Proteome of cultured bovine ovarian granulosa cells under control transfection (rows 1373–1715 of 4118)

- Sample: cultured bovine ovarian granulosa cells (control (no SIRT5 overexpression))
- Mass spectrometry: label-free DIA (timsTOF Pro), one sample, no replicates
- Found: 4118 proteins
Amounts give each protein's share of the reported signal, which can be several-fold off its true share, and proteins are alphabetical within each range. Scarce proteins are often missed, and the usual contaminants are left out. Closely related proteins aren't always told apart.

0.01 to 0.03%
A0A0A0MP92; A0A3Q1LKK4; A0A3Q1M115; A0A3Q1M5U2; A0A3Q1N1C8; AAK1 (AP2-associated protein kinase 1); ABCE1 (ATP-binding cassette sub-family E member 1); ACADL (Long-chain specific acyl-CoA dehydrogenase, mitochondrial); ACADSB (Short/branched chain specific acyl-CoA dehydrogenase, mitochondrial).
ACP2 (Lysosomal acid phosphatase); ACSL1 (Long-chain-fatty-acid--CoA ligase); ACTL6A (Actin-like protein 6A); ADAM9 (ADAM metallopeptidase domain 9); ADH5 (Alcohol dehydrogenase class-3); AGPS (Alkylglycerone-phosphate synthase); AIP (AH receptor-interacting protein); ALDH1A1 (Aldehyde dehydrogenase 1A1); ALDH3A2 (Aldehyde dehydrogenase).
ALDH9A1 (4-trimethylaminobutyraldehyde dehydrogenase); AOX1 (aldehyde oxidase); AP3M1 (AP-3 complex subunit mu-1); APOD (Apolipoprotein D); ARHGEF2 (Rho guanine nucleotide exchange factor 2); ARPC5L (Actin-related protein 2/3 complex subunit 5-like protein); ARSB (ARSB protein); ascc3 (Activating signal cointegrator 1 complex subunit 3); ATP11C (Phospholipid-transporting ATPase).
ATP13A1 (Endoplasmic reticulum transmembrane helix translocase); ATP2B1 (Calcium-transporting ATPase); ATP5PF (ATP synthase peripheral stalk subunit F6, mitochondrial); ATP6V1E1 (V-type proton ATPase subunit E 1); ATXN2L (Ataxin 2 like); AUP1 (Lipid droplet-regulating VLDL assembly factor AUP1); BAX (Apoptosis regulator BAX); BCAT2 (Branched-chain-amino-acid aminotransferase, mitochondrial); BLVRB (Flavin reductase (NADPH)).
CASP6 (Caspase-6); CBFB (Core-binding factor subunit beta); CBX3 (CBX3 protein); CCAR2 (Cell cycle and apoptosis regulator 2); CCDC25 (Coiled-coil domain-containing protein 25); CCDC43 (Coiled-coil domain-containing protein 43); CD276 (CD276 antigen); CD59 (CD59 glycoprotein); CERS2 (Ceramide synthase 2).
CLTB (Clathrin light chain B); CMAS (N-acylneuraminate cytidylyltransferase); COBLL1 (Cordon-bleu WH2 repeat protein like 1); COPS6 (COP9 signalosome complex subunit 6); COX4I1 (Cytochrome c oxidase subunit 4 isoform 1, mitochondrial); COX7A2L (Cytochrome c oxidase subunit 7A2-like, mitochondrial); COX7B (Cytochrome c oxidase subunit 7B, mitochondrial); CPD (Carboxypeptidase D); CRYZ (Zeta-crystallin).
CSK (Tyrosine-protein kinase CSK); CSNK1A1 (Casein kinase I isoform alpha); CSNK2A2 (Casein kinase II subunit alpha'); CSNK2B (Casein kinase II subunit beta); CYB5R1 (NADH-cytochrome b5 reductase 1); CYP27A1 (Cytochrome P450 family 27 subfamily A member 1); DDAH2 (Putative hydrolase DDAH2); DDX19A (ATP-dependent RNA helicase DDX19A); DDX23 (Probable ATP-dependent RNA helicase DDX23).
DDX24 (ATP-dependent RNA helicase); DENND4C (DENN domain containing 4C); DENR (Density-regulated protein); DFFA (DNA fragmentation factor subunit alpha); DHCR7 (7-dehydrocholesterol reductase); DHFR (Dihydrofolate reductase); DLG1 (Discs large MAGUK scaffold protein 1); DRG2 (Developmentally-regulated GTP-binding protein 2); DYNC1LI1 (Dynein light intermediate chain).
E1BC59; E1BG62; ECI1 (Enoyl-CoA delta isomerase 1, mitochondrial); EEA1 (Early endosome antigen 1); EEFSEC (Selenocysteine-specific elongation factor); EHD4 (EH domain containing 4); EIF3D (Eukaryotic translation initiation factor 3 subunit D); EIF4E (Eukaryotic translation initiation factor 4E); EIF6 (Eukaryotic translation initiation factor 6).
EIPR1 (EARP and GARP complex-interacting protein 1); ELP3 (Elongator complex protein 3); EMC1 (ER membrane protein complex subunit 1); EMC7 (Endoplasmic reticulum membrane protein complex subunit 7); EML4 (EMAP like 4); EPB41L3 (Protein 4.1); ERLIN2 (Erlin-2); ERMP1 (Endoplasmic reticulum metallopeptidase 1); ETFDH (Electron transfer flavoprotein-ubiquinone oxidoreductase, mitochondrial).
EWSR1 (EWS RNA binding protein 1); F1MER7; F1MKB7; F1MVK1; F2Z4I6; FAF1 (Fas associated factor 1); FAM114A1 (Protein FAM114A2); FAM3C (Protein FAM3C); FDX1 (Adrenodoxin, mitochondrial).
FKBP1A (Peptidyl-prolyl cis-trans isomerase FKBP1A); FTO (Alpha-ketoglutarate-dependent dioxygenase FTO); FXR1 (RNA-binding protein FXR1); GALK1 (Galactokinase); GALM (Galactose mutarotase); GATM (Glycine amidinotransferase, mitochondrial); GCLC (Glutamate--cysteine ligase); GFUS (GDP-L-fucose synthase); GHITM (Growth hormone inducible transmembrane protein).
GLRX5 (Glutaredoxin-related protein 5, mitochondrial); GLTP (Glycolipid transfer protein); GNA13 (G protein subunit alpha 13); GNAI1 (Guanine nucleotide-binding protein G(i) subunit alpha-1); GNAI3 (Guanine nucleotide binding protein (G protein), alpha inhibiting activity polypeptide 3); GNE (Bifunctional UDP-N-acetylglucosamine 2-epimerase/N-acetylmannosamine kinase); GNG12 (Guanine nucleotide-binding protein G(I)/G(S)/G(O) subunit gamma-12); GNPDA2 (Glucosamine-6-phosphate deaminase 2); GOLM2 (Protein GOLM2).
GPX7 (Glutathione peroxidase 7); GPX8 (Probable glutathione peroxidase 8); GTPBP1 (GTP-binding protein 1); HACD3 (Very-long-chain (3R)-3-hydroxyacyl-CoA dehydratase 3); HERC4 (Probable E3 ubiquitin-protein ligase HERC4); HEXB (Beta-hexosaminidase); HIBCH (3-hydroxyisobutyryl-CoA hydrolase, mitochondrial); HNRNPA0 (Heterogeneous nuclear ribonucleoprotein A0); HSDL2 (Hydroxysteroid dehydrogenase-like protein 2).
HSPA4L (Heat shock 70 kDa protein 4L); HTRA2 (Serine protease HTRA2, mitochondrial); IDUA (Alpha-L-iduronidase); IGFBP7 (Insulin-like growth factor-binding protein 7); IPO9 (Importin 9); KANK2 (KN motif and ankyrin repeat domain-containing protein 2); KDELR2 (ER lumen protein-retaining receptor 2); KYAT3 (Kynurenine--oxoglutarate transaminase 3); LAMTOR1 (Ragulator complex protein LAMTOR1).
LASP1 (LIM and SH3 domain protein 1); LGMN (Legumain); LHPP (Phospholysine phosphohistidine inorganic pyrophosphate phosphatase); LIMS1 (LIM and senescent cell antigen-like-containing domain protein); LNPK (Endoplasmic reticulum junction formation protein lunapark); LSM4 (U6 snRNA-associated Sm-like protein LSm4); LUC7L2 (Luc7-like protein); M6PR (Cation-dependent mannose-6-phosphate receptor); MAN1A1 (alpha-1,2-Mannosidase).
MAP1LC3B (Microtubule-associated protein 1 light chain 3 beta); MAP4K4 (non-specific serine/threonine protein kinase); MAPK14 (Mitogen-activated protein kinase 14); MAT2A (S-adenosylmethionine synthase); MCM3 (DNA replication licensing factor MCM3); MCM4 (DNA replication licensing factor MCM4); MECR (Enoyl-[acyl-carrier-protein] reductase, mitochondrial); MEMO1 (Protein MEMO1); MFSD10 (Major facilitator superfamily domain-containing protein 10).
MGAT2 (Alpha-1,6-mannosyl-glycoprotein 2-beta-N-acetylglucosaminyltransferase); MOCS3 (Adenylyltransferase and sulfurtransferase MOCS3); MOGS (Mannosyl-oligosaccharide glucosidase); MRPL11 (Large ribosomal subunit protein uL11m); MRPL20 (Large ribosomal subunit protein bL20m); MRPL3 (Large ribosomal subunit protein uL3m); MRPL40 (Large ribosomal subunit protein mL40); MRPL53 (Large ribosomal subunit protein mL53); MRPL9 (Large ribosomal subunit protein bL9m).
MRPS26 (Small ribosomal subunit protein mS26); MRPS28 (Small ribosomal subunit protein bS1m); MRPS34 (Small ribosomal subunit protein mS34); MRPS35 (Small ribosomal subunit protein mS35); MRPS5 (Small ribosomal subunit protein uS5m); MRPS9 (Small ribosomal subunit protein uS9m); MSH6 (DNA mismatch repair protein); MSRA (Mitochondrial peptide methionine sulfoxide reductase); MTOR (Serine/threonine-protein kinase mTOR).
MTREX (Exosome RNA helicase MTR4); MTX1 (Metaxin-1); NAA25 (N-alpha-acetyltransferase 25, NatB auxiliary subunit); NAT10 (RNA cytidine acetyltransferase); NCBP1 (Nuclear cap-binding protein subunit 1); NDUFA11 (NADH dehydrogenase [ubiquinone] 1 alpha subcomplex subunit 11); NDUFAF7 (Protein arginine methyltransferase NDUFAF7, mitochondrial); NDUFB9 (NADH dehydrogenase [ubiquinone] 1 beta subcomplex subunit 9); NFS1 (Cysteine desulfurase).
NIPSNAP2 (Glioblastoma amplified sequence); NIPSNAP3A (Nipsnap homolog 3A); NOC2L (Nucleolar complex protein 2 homolog); NOP56 (Nucleolar protein 56); NSDHL (Sterol-4-alpha-carboxylate 3-dehydrogenase, decarboxylating); NSF (Vesicle-fusing ATPase); NUDCD2 (NudC domain-containing protein 2); NUMA1 (Nuclear mitotic apparatus protein 1); NUTF2 (Nuclear transport factor 2).
OPTN (Optineurin); ORMDL3 (ORM1-like protein 3); P02081 (Hemoglobin fetal subunit beta); P3H2 (procollagen-proline 3-dioxygenase); P3H3 (procollagen-proline 3-dioxygenase); PDIA5 (Protein disulfide-isomerase A5); PDLIM4 (PDZ and LIM domain protein 4); PEF1 (Peflin); PFDN4 (Prefoldin subunit 4).
PFDN5 (Prefoldin subunit 5); PFDN6 (Prefoldin subunit 6); PGP (Glycerol-3-phosphate phosphatase); PIGK (GPI-anchor transamidase); PITPNB (Phosphatidylinositol transfer protein beta isoform); PLAA (Phospholipase A-2-activating protein); PLPBP (Pyridoxal phosphate homeostasis protein); PNPT1 (Polyribonucleotide nucleotidyltransferase 1, mitochondrial); POGLUT2 (KDEL (Lys-Asp-Glu-Leu) containing 1).
POR (NADPH--cytochrome P450 reductase); POSTN (Periostin); PPBP (Multifunctional fusion protein); PPCS (Phosphopantothenate--cysteine ligase); PPM1G (Protein phosphatase 1G); PPME1 (Protein phosphatase methylesterase 1); PPP1CA (Serine/threonine-protein phosphatase PP1-alpha catalytic subunit); PPP1CB (Serine/threonine-protein phosphatase PP1-beta catalytic subunit); PPP6C (Serine/threonine-protein phosphatase).
PPP6R3 (Protein phosphatase 6 regulatory subunit 3); PPT1 (Palmitoyl-protein thioesterase 1); PRKAR2A (cAMP-dependent protein kinase type II-alpha regulatory subunit); PRPF6 (Pre-mRNA-processing factor 6); PRPSAP1 (Phosphoribosyl pyrophosphate synthase-associated protein 1); PRRC2B (Proline rich coiled-coil 2B); PSAT1 (Phosphoserine aminotransferase); PSMB6 (Proteasome subunit beta type-6); PSMB7 (Proteasome subunit beta type-7).
PSMD9 (26S proteasome non-ATPase regulatory subunit 9); PSME2 (Proteasome activator complex subunit 2); PSMG2 (Proteasome assembly chaperone 2); PTCD3 (Small ribosomal subunit protein mS39); PTGR1 (Prostaglandin reductase 1); PTPN1 (Tyrosine-protein phosphatase non-receptor type); PTPN11 (Tyrosine-protein phosphatase non-receptor type); PUF60 (Poly(U)-binding-splicing factor PUF60); PWP1 (Periodic tryptophan protein 1 homolog).
RAB1A (small monomeric GTPase); RABGGTA (Geranylgeranyl transferase type-2 subunit alpha); RAP2B (Ras-related protein Rap-2); RBCK1 (RanBP-type and C3HC4-type zinc finger-containing protein 1); RBFOX2 (RNA binding protein fox-1 homolog 2); RBKS (Ribokinase); RBM25 (RNA-binding protein 25); RBM39 (RNA binding motif protein 39); RBM4 (RNA-binding protein 4).
RCSD1 (CapZ-interacting protein); RER1 (Protein RER1); RFC3 (Replication factor C subunit 3); RHBDD2 (Rhomboid domain-containing protein 2); RHOG (Rho-related GTP-binding protein RhoG); RIDA (2-iminobutanoate/2-iminopropanoate deaminase); RNF126 (E3 ubiquitin-protein ligase RNF126); RNF31 (RBR-type E3 ubiquitin transferase); RPL35A (Large ribosomal subunit protein eL33).
RPS28 (Small ribosomal subunit protein eS28); RRAGA (Ras-related GTP-binding protein A); RRAGC (Ras-related GTP-binding protein); RTCA (RNA 3'-terminal phosphate cyclase); SAFB2 (Scaffold attachment factor B2); SAMM50 (Sorting and assembly machinery component 50 homolog); SARAF (Store-operated calcium entry-associated regulatory factor); SCAMP2 (Secretory carrier-associated membrane protein); SCCPDH (Saccharopine dehydrogenase-like oxidoreductase).
SCRN1 (Secernin-1); SCYL2 (SCY1-like protein 2); SDHC (Succinate dehydrogenase cytochrome b560 subunit, mitochondrial); SEC24A (Protein transport protein Sec24A); SELENOI (Ethanolaminephosphotransferase 1); SEPTIN6 (Septin-6); SEPTIN8 (Septin-8); SERPINA3-1 (Serpin A3-1); SERPINE1 (Plasminogen activator inhibitor 1).
SF3A1 (Splicing factor 3A subunit 1); SKP1 (S-phase kinase-associated protein 1); SLC17A5 (Sialin); SLC25A5 (ADP/ATP translocase 2); SLC33A1 (Acetyl-coenzyme A transporter 1); SLIRP (SRA stem-loop-interacting RNA-binding protein, mitochondrial); SMAP2 (Stromal membrane-associated protein 2); SMARCA5 (SWI/SNF related, matrix associated, actin dependent regulator of chromatin, subfamily a, member 5); SMN2 (Survival of motor neuron 2, centromeric).
SMPD4 (Sphingomyelin phosphodiesterase 4); SMU1 (WD40 repeat-containing protein SMU1); SNRNP200 (U5 small nuclear ribonucleoprotein 200 kDa helicase); SNRPB2 (U1 small nuclear ribonucleoprotein A); SNRPF (Small nuclear ribonucleoprotein F); SNU13 (NHP2-like protein 1); SNX2 (Sorting nexin-2); SPNS1 (Protein spinster homolog 1); SPTLC1 (Serine palmitoyltransferase 1).
SQSTM1 (Sequestosome-1); SRP54 (Signal recognition particle subunit SRP54); SRP68 (Signal recognition particle subunit SRP68); SRRT (Serrate RNA effector molecule homolog); SRSF5 (Serine/arginine-rich splicing factor 5); SSBP1 (Single-stranded DNA-binding protein, mitochondrial); STEAP2 (STEAP2 metalloreductase); STK38L (non-specific serine/threonine protein kinase); STXBP2 (Syntaxin-binding protein 1).
SUN2 (UNC84B protein); SYAP1 (Synapse-associated protein 1); TALDO1 (Transaldolase); TAPBPL (Tapasin-related protein); TARDBP (TAR DNA-binding protein 43); TARS2 (Threonine--tRNA ligase, mitochondrial); TBC1D23 (TBC1 domain family member 23); TBRG4 (FAST kinase domain-containing protein 4); TCERG1 (Transcription elongation regulator 1).
THOC2 (THO complex subunit 2); THOC3 (THO complex subunit 3); TIAL1 (Nucleolysin TIAR); TIMM23 (Mitochondrial import inner membrane translocase subunit Tim23); TIMM50 (Mitochondrial import inner membrane translocase subunit TIM50); TMBIM1 (PP1201 protein); TMSB4 (Thymosin beta-4); TNPO3 (Transportin-3); TOP1 (DNA topoisomerase I).
TRAPPC11 (Trafficking protein particle complex subunit 11); TRIM25 (E3 ubiquitin/ISG15 ligase TRIM25); TRMT112 (Multifunctional methyltransferase subunit TRM112-like protein); TRNT1 (CCA tRNA nucleotidyltransferase 1, mitochondrial); TSC22D2 (TSC22 domain family member 2); TSFM (Elongation factor Ts, mitochondrial); TUBA1C (Tubulin alpha-1C chain); TVP23B (Golgi apparatus membrane protein TVP23 homolog B); U2AF1 (Splicing factor U2AF 35 kDa subunit).
UBA2 (SUMO-activating enzyme subunit 2); UBA6 (Ubiquitin-like modifier-activating enzyme 6); UBAP2L (UBAP2L protein); UBE2Q1 (E2 ubiquitin-conjugating enzyme); UBE2Z (Ubiquitin-conjugating enzyme E2 Z); UBP1 (Upstream binding protein 1); UBR4 (Ubiquitin protein ligase E3 component n-recognin 4); USP7 (Ubiquitin carboxyl-terminal hydrolase 7); USP8 (Ubiquitin carboxyl-terminal hydrolase 8).
USP9X (ubiquitinyl hydrolase 1); UTRN (Utrophin); VPS36 (Vacuolar protein-sorting-associated protein 36); VPS4A (vesicle-fusing ATPase); WASHC4 (WASH complex subunit 4); WDFY1 (WD repeat and FYVE domain-containing protein 1); WDR12 (Ribosome biogenesis protein WDR12); YIPF5 (Protein YIPF5); YTHDF2 (YTH domain-containing family protein 2).
ZMPSTE24 (CAAX prenyl protease).